FUS RNA binding protein (FUS) in Equus caballus [A0A9L0SJ29]

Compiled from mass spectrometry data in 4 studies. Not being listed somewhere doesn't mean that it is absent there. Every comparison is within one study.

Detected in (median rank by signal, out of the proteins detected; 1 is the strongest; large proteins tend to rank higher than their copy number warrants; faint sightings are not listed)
superficial digital flexor tendon  #260 of 4600 (1 study)
common digital extensor tendon  #270 of 3800 (1 study)
deep digital flexor tendon  #340 of 3900 (1 study)
articular cartilage  #480 of 3000 (1 study)
left atrium  #1000 of 2800 (2 studies, 690 to 1400)
right atrium  #1300 of 3000 (1 study)
left ventricle  #1400 of 2700 (1 study)